## HNRNPL, Heteroous nuclear ribonucleoprotein L in Macaca mulatta

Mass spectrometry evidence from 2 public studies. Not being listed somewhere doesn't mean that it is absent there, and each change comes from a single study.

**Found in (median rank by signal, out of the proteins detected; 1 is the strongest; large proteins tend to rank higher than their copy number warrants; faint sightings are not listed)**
pituitary gland — rank 170 of 7200 (1 study)
thymus — rank 240 of 6800 (1 study)
spleen — rank 290 of 6400 (1 study)
fallopian tube — rank 300 of 6400 (1 study)
duodenum — rank 340 of 5900 (1 study)
ovary — rank 400 of 4400 (1 study)
adrenal gland — rank 650 of 7100 (1 study)
cecum — rank 640 of 6500 (1 study)
frontal pole — rank 660 of 6000 (1 study)
supramarginal gyrus — rank 690 of 6200 (1 study)
ileocecum — rank 650 of 5300 (1 study)
thyroid gland — rank 660 of 5000 (1 study)
pancreas — rank 730 of 5300 (1 study)
liver — rank 730 of 4900 (1 study)
stomach — rank 870 of 6600 (1 study)
skin of back — rank 810 of 5300 (1 study)
uterus — rank 800 of 4800 (1 study)
superior temporal gyrus — rank 910 of 6000 (1 study)
primary visual cortex — rank 450 of 1200 (1 study)
facial skin — rank 780 of 3400 (1 study)
lung — rank 1100 of 6200 (1 study)
hypothalamus — rank 1200 of 6100 (1 study)
heart — rank 960 of 3300 (1 study)
hippocampus — rank 1300 of 5800 (1 study)
entorhinal cortex — rank 660 of 1300 (1 study)
kidney — rank 1500 of 5900 (1 study)
dorsolateral prefrontal cortex — rank 670 of 1100 (1 study)
aortic arch — rank 1600 of 4800 (1 study)
femoral vein — rank 1300 of 3300 (1 study)
carotid artery — rank 1500 of 4500 (1 study)
femoral artery — rank 1500 of 3500 (1 study)